**Os04g0499300 – Eukaryotic translation initiation factor isoform 4G-1, Oryza sativa**

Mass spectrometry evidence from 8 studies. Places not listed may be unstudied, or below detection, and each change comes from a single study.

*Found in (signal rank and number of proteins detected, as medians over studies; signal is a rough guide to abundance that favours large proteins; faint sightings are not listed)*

- seedling [#490 of 4200 (1 study)]
- leaf [#590 of 4500 (4 studies, 340 to 1000)]
- cultured cells [#410 of 1900 (1 study)]
- anther [#430 of 1700 (1 study)]
- shoot (Oryza sativa with Rhizoctonia solani) [#1100 of 4300 (1 study)]
- shoot [#1100 of 4300 (1 study)]
- leaf (Oryza sativa with Magnaporthe oryzae) [#1400 of 2300 (1 study)]

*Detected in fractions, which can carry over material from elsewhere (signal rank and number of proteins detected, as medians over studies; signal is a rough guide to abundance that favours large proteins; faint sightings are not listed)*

- shoot, extracellular vesicles [#820 of 3900 (1 study)]
- shoot, extracellular vesicles (Oryza sativa with Rhizoctonia solani) [#830 of 3300 (1 study)]